## nup211 (Nucleoporin nup211) in Schizosaccharomyces pombe

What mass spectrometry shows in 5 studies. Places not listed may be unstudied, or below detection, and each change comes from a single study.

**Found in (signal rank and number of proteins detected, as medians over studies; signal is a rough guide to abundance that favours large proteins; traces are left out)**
- cultured cells — #960 of 2400 (4 studies, 610 to 1500)

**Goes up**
- thiamine (6 h, slp1 repression) vs 0 h [fission yeast p41-nmt1:slp1 cells grown in EMM]: 1.6x (n=4)
- phosphate-free medium for 12 h vs before starvation [Schizosaccharomyces pombe whole-cell lysates]: 1.3x
- phosphate-free medium for 24 h vs before starvation [Schizosaccharomyces pombe whole-cell lysates]: 1.4x